Heat shock protein 81-3 (HSP81-3) in Oryza sativa

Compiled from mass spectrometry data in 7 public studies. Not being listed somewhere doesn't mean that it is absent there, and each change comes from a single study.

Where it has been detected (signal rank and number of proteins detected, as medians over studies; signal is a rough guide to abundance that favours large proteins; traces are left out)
cultured cells [#7 of 1900 (1 study)]
shoot [#23 of 4300 (1 study)]
shoot (Oryza sativa with Rhizoctonia solani) [#24 of 4300 (1 study)]
leaf [#54 of 7700 (4 studies, 20 to 5800)]
seed [#71 of 6000 (1 study)]
seedling [#950 of 4200 (1 study)]

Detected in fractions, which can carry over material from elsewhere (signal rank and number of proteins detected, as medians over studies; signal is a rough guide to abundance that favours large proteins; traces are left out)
shoot, extracellular vesicles [#73 of 3900 (1 study)]
shoot, extracellular vesicles (Oryza sativa with Rhizoctonia solani) [#88 of 3300 (1 study)]